# Str_synth domain-containing protein (VIT_04s0210g00050) in Vitis vinifera [D7U6N0]

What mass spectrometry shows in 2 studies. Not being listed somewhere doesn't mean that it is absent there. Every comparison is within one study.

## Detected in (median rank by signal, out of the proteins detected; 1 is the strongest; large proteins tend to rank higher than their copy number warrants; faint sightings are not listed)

- berry skin (Vitis vinifera with Vitis labrusca) | #500 of 820 (1 study)

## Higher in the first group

- veraison vs pre-veraison — berry mesocarp of Niagara Rosada grapevine — 20x (n=3)
- post-veraison vs pre-veraison — berry mesocarp of Niagara Rosada grapevine — 7.4x (n=3)

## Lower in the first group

- post-veraison vs veraison — berry mesocarp of Niagara Rosada grapevine — 2.6x (n=3)